NT5C2 Cytosolic purine 5'-nucleotidase in Bos taurus

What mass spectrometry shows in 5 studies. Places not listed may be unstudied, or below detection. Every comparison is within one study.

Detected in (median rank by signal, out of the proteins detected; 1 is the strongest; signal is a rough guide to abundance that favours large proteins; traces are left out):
* granulosa cells [#680 of 4100 (1 study)]
* milk somatic cells [#740 of 1500 (1 study)]
* myoblasts [#1600 of 4800 (1 study)]
* MDBK cells (Bos taurus with Caprine alphaherpesvirus 1) [#1600 of 3100 (1 study)]
* MDBK cells [#1600 of 3100 (1 study)]
* kidney [#2800 of 5200 (1 study)]

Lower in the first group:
* primary bovine myoblast lines derived from skeletal muscle and expanded in culture; conventional differentiation medium vs undifferentiated myoblasts in myoblast medium: 1.6x (n=2)